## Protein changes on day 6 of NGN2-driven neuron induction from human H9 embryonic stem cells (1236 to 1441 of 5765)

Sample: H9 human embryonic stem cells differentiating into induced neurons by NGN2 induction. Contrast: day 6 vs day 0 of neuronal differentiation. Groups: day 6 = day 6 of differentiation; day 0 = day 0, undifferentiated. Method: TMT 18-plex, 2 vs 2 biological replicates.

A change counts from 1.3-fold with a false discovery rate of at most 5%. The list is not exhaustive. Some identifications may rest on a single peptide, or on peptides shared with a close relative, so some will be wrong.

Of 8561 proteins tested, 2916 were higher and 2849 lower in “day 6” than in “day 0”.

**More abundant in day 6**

| gene | name | factor | same direction in |
| --- | --- | --- | --- |
| MN1 | Transcriptional activator MN1 | 3.3x | 2/2 |
| CST3 | Cystatin-C | 3.3x | 2/2 |
| HMGB2 | High mobility group protein B2 | 3.3x | 2/2 |
| TAPT1 | Transmembrane anterior posterior transformation protein 1 homolog | 3.3x | 2/2 |
| SCML1 | Sex comb on midleg-like protein 1 | 3.3x | 2/2 |
| RIPOR1 | Rho family-interacting cell polarization regulator 1 | 3.3x | 2/2 |
| NFKB1 | Nuclear factor NF-kappa-B p105 subunit | 3.3x | 2/2 |
| P2RX4 | P2X purinoceptor 4 | 3.3x | 2/2 |
| KCNN3 | Small conductance calcium-activated potassium channel protein 3 | 3.3x | 2/2 |
| MTPN | Myotrophin | 3.3x | 2/2 |
| DCXR | L-xylulose reductase | 3.3x | 2/2 |
| LOXL1 | Lysyl oxidase homolog 1 | 3.3x | 2/2 |
| BMPR2 | Bone morphogenetic protein receptor type-2 | 3.3x | 2/2 |
| AADAT | Kynurenine/alpha-aminoadipate aminotransferase, mitochondrial | 3.3x | 2/2 |
| FBLN2 | Fibulin-2 | 3.3x | 2/2 |
| SPON1 | Spondin-1 | 3.3x | 2/2 |
| EPS8 | Epidermal growth factor receptor kinase substrate 8 | 3.3x | 2/2 |
| NMNAT1 | Nicotinamide/nicotinic acid mononucleotide adenylyltransferase 1 | 3.3x | 2/2 |
| CRMP1 | Dihydropyrimidinase-related protein 1 | 3.3x | 2/2 |
| CD82 | CD82 antigen | 3.3x | 2/2 |
| SCAPER | S phase cyclin A-associated protein in the endoplasmic reticulum | 3.3x | 2/2 |
| PCDH19 | Protocadherin-19 | 3.2x | 2/2 |
| VPS26B | Vacuolar protein sorting-associated protein 26B | 3.2x | 2/2 |
| OGFRL1 | Opioid growth factor receptor-like protein 1 | 3.2x | 2/2 |
| ZHX1 | Zinc fingers and homeoboxes protein 1 | 3.2x | 2/2 |
| TIAM2 | Rho guanine nucleotide exchange factor TIAM2 | 3.2x | 2/2 |
| ZKSCAN1 | Zinc finger protein with KRAB and SCAN domains 1 | 3.2x | 2/2 |
| CIRBP | Cold-inducible RNA-binding protein | 3.2x | 2/2 |
| GARNL3 | GTPase-activating Rap/Ran-GAP domain-like protein 3 | 3.2x | 2/2 |
| LYSMD1 | LysM and putative peptidoglycan-binding domain-containing protein 1 | 3.2x | 2/2 |
| FAS | Tumor necrosis factor receptor superfamily member 6 | 3.2x | 2/2 |
| B3GAT3 | Galactosylgalactosylxylosylprotein 3-beta-glucuronosyltransferase 3 | 3.2x | 2/2 |
| LPGAT1 | Acyl-CoA:lysophosphatidylglycerol acyltransferase 1 | 3.2x | 2/2 |
| NADK2 | NAD kinase 2, mitochondrial | 3.2x | 2/2 |
| NAALAD2 | N-acetylated-alpha-linked acidic dipeptidase 2 | 3.2x | 2/2 |
| FYN | Tyrosine-protein kinase Fyn | 3.2x | 2/2 |
| ANKRD13D | Ankyrin repeat domain-containing protein 13D | 3.2x | 2/2 |
| FARP2 | FERM, ARHGEF and pleckstrin domain-containing protein 2 | 3.2x | 2/2 |
| STX1B | Syntaxin-1B | 3.2x | 2/2 |
| PTGFRN | Prostaglandin F2 receptor negative regulator | 3.2x | 2/2 |
| ABHD6 | Monoacylglycerol lipase ABHD6 | 3.2x | 2/2 |
| FDXR | NADPH:adrenodoxin oxidoreductase, mitochondrial | 3.2x | 2/2 |
| CCDC93 | Coiled-coil domain-containing protein 93 | 3.2x | 2/2 |
| AIDA | Axin interactor, dorsalization-associated protein | 3.2x | 2/2 |
| ARHGAP42 | Rho GTPase-activating protein 42 | 3.2x | 2/2 |
| RABEP2 | Rab GTPase-binding effector protein 2 | 3.2x | 2/2 |
| ATL1 | Atlastin-1 | 3.2x | 2/2 |
| EFS | Embryonal Fyn-associated substrate | 3.2x | 2/2 |
| SEC11C | Signal peptidase complex catalytic subunit SEC11C | 3.2x | 2/2 |
| SEMA6B | Semaphorin-6B | 3.2x | 2/2 |
| CPS1 | Carbamoyl-phosphate synthase [ammonia], mitochondrial | 3.2x | 2/2 |
| MCOLN3 | Mucolipin-3 | 3.2x | 2/2 |
| POMT1 | Protein O-mannosyl-transferase 1 | 3.1x | 2/2 |
| TPST1 | Protein-tyrosine sulfotransferase 1 | 3.1x | 2/2 |
| CCP110 | Centriolar coiled-coil protein of 110 kDa | 3.1x | 2/2 |
| GGH | Gamma-glutamyl hydrolase | 3.1x | 2/2 |
| ANKRD13B | Ankyrin repeat domain-containing protein 13B | 3.1x | 2/2 |
| GSDME | Gasdermin-E | 3.1x | 2/2 |
| GBP2 | Guanylate-binding protein 2 | 3.1x | 2/2 |
| PARD3B | Partitioning defective 3 homolog B | 3.1x | 2/2 |
| ADCY9 | Adenylate cyclase type 9 | 3.1x | 2/2 |
| PPM1L | Protein phosphatase 1L | 3.1x | 2/2 |
| MSI1 | RNA-binding protein Musashi homolog 1 | 3.1x | 2/2 |
| BANF1 | Barrier-to-autointegration factor | 3.1x | 2/2 |
| NRCAM | Neuronal cell adhesion molecule | 3.1x | 2/2 |
| ZFTRAF1 | Zinc finger TRAF-type-containing protein 1 | 3.1x | 2/2 |
| NUCB2 | Nucleobindin-2 | 3.1x | 2/2 |
| RUNX1T1 | Protein CBFA2T1 | 3.1x | 2/2 |
| SRR | Serine racemase | 3.1x | 2/2 |
| RNFT1 | E3 ubiquitin-protein ligase RNFT1 | 3.1x | 2/2 |
| P4HA2 | Prolyl 4-hydroxylase subunit alpha-2 | 3.1x | 2/2 |
| TECPR1 | Tectonin beta-propeller repeat-containing protein 1 | 3.1x | 2/2 |
| AMPH | Amphiphysin | 3.1x | 2/2 |
| PPP1R12B | Protein phosphatase 1 regulatory subunit 12B | 3.1x | 2/2 |
| YOD1 | Ubiquitin thioesterase OTU1 | 3.1x | 2/2 |
| BCL7A | B-cell CLL/lymphoma 7 protein family member A | 3.1x | 2/2 |
| GALNT11 | Polypeptide N-acetylgalactosaminyltransferase 11 | 3.1x | 2/2 |
| MAN2A2 | Alpha-mannosidase 2x | 3.1x | 2/2 |
| NAGLU | Alpha-N-acetylglucosaminidase | 3.1x | 2/2 |
| RIMS1 | Regulating synaptic membrane exocytosis protein 1 | 3.1x | 2/2 |
| ORMDL3 | ORM1-like protein 3 | 3.1x | 2/2 |
| DSG3 | Desmoglein-3 | 3.1x | 2/2 |
| MBD2 | Methyl-CpG-binding domain protein 2 | 3.1x | 2/2 |
| GPRIN1 | G protein-regulated inducer of neurite outgrowth 1 | 3.1x | 2/2 |
| GPC1 | Glypican-1 | 3.1x | 2/2 |
| SCMH1 | Polycomb protein SCMH1 | 3.1x | 2/2 |
| PHPT1 | 14 kDa phosphohistidine phosphatase | 3.1x | 2/2 |
| TTC28 | Tetratricopeptide repeat protein 28 | 3.1x | 2/2 |
| FBXL2 | F-box/LRR-repeat protein 2 | 3.1x | 2/2 |
| SNAP25 | Synaptosomal-associated protein 25 | 3x | 2/2 |
| EVI5 | Ecotropic viral integration site 5 protein homolog | 3x | 2/2 |
| CKB | Creatine kinase B-type | 3x | 2/2 |
| RILPL1 | RILP-like protein 1 | 3x | 2/2 |
| SPRY1 | Protein sprouty homolog 1 | 3x | 2/2 |
| CRTC1 | CREB-regulated transcription coactivator 1 | 3x | 2/2 |
| ADAM9 | Disintegrin and metalloproteinase domain-containing protein 9 | 3x | 2/2 |
| SP3 | Transcription factor Sp3 | 3x | 2/2 |
| CSPG4 | Chondroitin sulfate proteoglycan 4 | 3x | 2/2 |
| MEF2A | Myocyte-specific enhancer factor 2A | 3x | 2/2 |
| NDFIP1 | NEDD4 family-interacting protein 1 | 3x | 2/2 |
| CYB5R1 | NADH-cytochrome b5 reductase 1 | 3x | 2/2 |
| CCT6B | T-complex protein 1 subunit zeta-2 | 3x | 2/2 |
| PRIMPOL | DNA-directed primase/polymerase protein | 3x | 2/2 |

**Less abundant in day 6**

| gene name | protein name | factor | same direction in |
| --- | --- | --- | --- |
| DEGS1 | Sphingolipid delta(4)-desaturase DES1 | 2.9x | 2/2 |
| SLC27A6 | Long-chain fatty acid transport protein 6 | 2.9x | 2/2 |
| ZFHX2 | Zinc finger homeobox protein 2 | 2.9x | 2/2 |
| SYNJ2 | Synaptojanin-2 | 2.9x | 2/2 |
| NQO2 | Ribosyldihydronicotinamide dehydrogenase [quinone] | 2.9x | 2/2 |
| PLS1 | Plastin-1 | 2.9x | 2/2 |
| CDCA2 | Cell division cycle-associated protein 2 | 2.9x | 2/2 |
| REXO4 | RNA exonuclease 4 | 2.9x | 2/2 |
| CLK4 | Dual specificity protein kinase CLK4 | 2.9x | 2/2 |
| SGMS1 | Phosphatidylcholine:ceramide cholinephosphotransferase 1 | 2.9x | 2/2 |
| REST | RE1-silencing transcription factor | 2.9x | 2/2 |
| PUS1 | Pseudouridylate synthase 1 homolog | 2.9x | 2/2 |
| TKT | Transketolase | 2.9x | 2/2 |
| RRP15 | RRP15-like protein | 2.9x | 2/2 |
| MOSPD1 | Motile sperm domain-containing protein 1 | 2.9x | 2/2 |
| BRCA2 | Breast cancer type 2 susceptibility protein | 2.9x | 2/2 |
| WDR59 | GATOR2 complex protein WDR59 | 2.9x | 2/2 |
| PWP2 | Periodic tryptophan protein 2 homolog | 2.9x | 2/2 |
| FDFT1 | Squalene synthase | 2.9x | 2/2 |
| EPB41L4B | Band 4.1-like protein 4B | 2.9x | 2/2 |
| DDX54 | ATP-dependent RNA helicase DDX54 | 2.9x | 2/2 |
| SQSTM1 | Sequestosome-1 | 2.9x | 2/2 |
| BRMS1 | Breast cancer metastasis-suppressor 1 | 2.9x | 2/2 |
| CENPE | Centromere-associated protein E | 2.9x | 2/2 |
| APOE | Apolipoprotein E | 2.9x | 2/2 |
| SUMO1 | Small ubiquitin-related modifier 1 | 2.9x | 2/2 |
| SNCB | Beta-synuclein | 2.9x | 2/2 |
| CDC7 | Cell division cycle 7-related protein kinase | 2.9x | 2/2 |
| CRABP1 | Cellular retinoic acid-binding protein 1 | 2.9x | 2/2 |
| MGAT1 | Alpha-1,3-mannosyl-glycoprotein 2-beta-N-acetylglucosaminyltransferase | 2.9x | 2/2 |
| TES | Testin | 2.9x | 2/2 |
| ANXA2 | Annexin A2 | 2.9x | 2/2 |
| NME4 | Nucleoside diphosphate kinase, mitochondrial | 2.9x | 2/2 |
| DIAPH3 | Protein diaphanous homolog 3 | 2.9x | 2/2 |
| CTSC | Dipeptidyl peptidase 1 | 2.9x | 2/2 |
| RCC1 | Regulator of chromosome condensation | 2.9x | 2/2 |
| KANK1 | KN motif and ankyrin repeat domain-containing protein 1 | 2.9x | 2/2 |
| COL18A1 | Collagen alpha-1(XVIII) chain | 2.9x | 2/2 |
| IRF2BPL | Probable E3 ubiquitin-protein ligase IRF2BPL | 2.9x | 2/2 |
| RPL21 | Large ribosomal subunit protein eL21 | 2.9x | 2/2 |
| NHERF1 | Na(+)/H(+) exchange regulatory cofactor NHE-RF1 | 2.9x | 2/2 |
| ZNF680 | Zinc finger protein 680 | 2.8x | 2/2 |
| KIAA1217 | Sickle tail protein homolog | 2.8x | 2/2 |
| AATF | Protein AATF | 2.8x | 2/2 |
| RAD51AP1 | RAD51-associated protein 1 | 2.8x | 2/2 |
| TRIM11 | E3 ubiquitin-protein ligase TRIM11 | 2.8x | 2/2 |
| DNA2 | DNA replication ATP-dependent helicase/nuclease DNA2 | 2.8x | 2/2 |
| MUTYH | Adenine DNA glycosylase | 2.8x | 2/2 |
| LAD1 | Ladinin-1 | 2.8x | 2/2 |
| TFRC | Transferrin receptor protein 1 | 2.8x | 2/2 |
| MTARC2 | Mitochondrial amidoxime reducing component 2 | 2.8x | 2/2 |
| KCT2 | Keratinocyte-associated transmembrane protein 2 | 2.8x | 2/2 |
| CRIPT | Cysteine-rich PDZ-binding protein | 2.8x | 2/2 |
| SMS | Spermine synthase | 2.8x | 2/2 |
| ZNF281 | Zinc finger protein 281 | 2.8x | 2/2 |
| ARPC1B | Actin-related protein 2/3 complex subunit 1B | 2.8x | 2/2 |
| MACIR | Macrophage immunometabolism regulator | 2.8x | 2/2 |
| RAB3IL1 | Guanine nucleotide exchange factor for Rab-3A | 2.8x | 2/2 |
| WDR12 | Ribosome biogenesis protein WDR12 | 2.8x | 2/2 |
| UTP6 | U3 small nucleolar RNA-associated protein 6 homolog | 2.8x | 2/2 |
| MAZ | Myc-associated zinc finger protein | 2.8x | 2/2 |
| DAXX | Death domain-associated protein 6 | 2.8x | 2/2 |
| TTLL12 | Tubulin--tyrosine ligase-like protein 12 | 2.8x | 2/2 |
| ADGRV1 | Adhesion G-protein coupled receptor V1 | 2.8x | 2/2 |
| POLR1B | DNA-directed RNA polymerase I subunit RPA2 | 2.8x | 2/2 |
| AASS | Alpha-aminoadipic semialdehyde synthase, mitochondrial | 2.8x | 2/2 |
| DKC1 | H/ACA ribonucleoprotein complex subunit DKC1 | 2.8x | 2/2 |
| NSD1 | Histone-lysine N-methyltransferase, H3 lysine-36 specific | 2.8x | 2/2 |
| ACACB | Acetyl-CoA carboxylase 2 | 2.8x | 2/2 |
| PDXDC1 | Pyridoxal-dependent decarboxylase domain-containing protein 1 | 2.8x | 2/2 |
| CALB1 | Calbindin | 2.8x | 2/2 |
| ZNF622 | Cytoplasmic 60S subunit biogenesis factor ZNF622 | 2.8x | 2/2 |
| EHMT1 | Histone-lysine N-methyltransferase EHMT1 | 2.8x | 2/2 |
| PPFIBP2 | Liprin-beta-2 | 2.8x | 2/2 |
| TMEM39A | Transmembrane protein 39A | 2.8x | 2/2 |
| DEPDC1 | DEP domain-containing protein 1A | 2.8x | 2/2 |
| POLR1E | DNA-directed RNA polymerase I subunit RPA49 | 2.8x | 2/2 |
| ANK3 | Ankyrin-3 | 2.8x | 2/2 |
| EMG1 | Ribosomal RNA small subunit methyltransferase NEP1 | 2.8x | 2/2 |
| RCC2 | Protein RCC2 | 2.8x | 2/2 |
| MYSM1 | Deubiquitinase MYSM1 | 2.8x | 2/2 |
| HLTF | Helicase-like transcription factor | 2.8x | 2/2 |
| PPAN | Suppressor of SWI4 1 homolog | 2.8x | 2/2 |
| PLEKHA2 | Pleckstrin homology domain-containing family A member 2 | 2.8x | 2/2 |
| STARD4 | StAR-related lipid transfer protein 4 | 2.8x | 2/2 |
| BOK | Bcl-2-related ovarian killer protein | 2.8x | 2/2 |
| NGRN | Neugrin | 2.8x | 2/2 |
| PNISR | Arginine/serine-rich protein PNISR | 2.8x | 2/2 |
| MOCOS | Molybdenum cofactor sulfurase | 2.8x | 2/2 |
| MAOA | Amine oxidase [flavin-containing] A | 2.8x | 2/2 |
| LARP4 | La-related protein 4 | 2.8x | 2/2 |
| TRDMT1 | tRNA (cytosine(38)-C(5))-methyltransferase | 2.8x | 2/2 |
| RPUSD3 | Mitochondrial mRNA pseudouridine synthase RPUSD3 | 2.7x | 2/2 |
| PSIP1 | PC4 and SFRS1-interacting protein | 2.7x | 2/2 |
| RRP1 | Ribosomal RNA processing protein 1 homolog A | 2.7x | 2/2 |
| C1GALT1C1 | C1GALT1-specific chaperone 1 | 2.7x | 2/2 |
| MASTL | Serine/threonine-protein kinase greatwall | 2.7x | 2/2 |
| CRABP2 | Cellular retinoic acid-binding protein 2 | 2.7x | 2/2 |
| GRB10 | Growth factor receptor-bound protein 10 | 2.7x | 2/2 |
| NOTCH3 | Neurogenic locus notch homolog protein 3 | 2.7x | 2/2 |
| ZNF462 | Zinc finger protein 462 | 2.7x | 2/2 |
| SETD6 | N-lysine methyltransferase SETD6 | 2.7x | 2/2 |
| JAM3 | Junctional adhesion molecule C | 2.7x | 2/2 |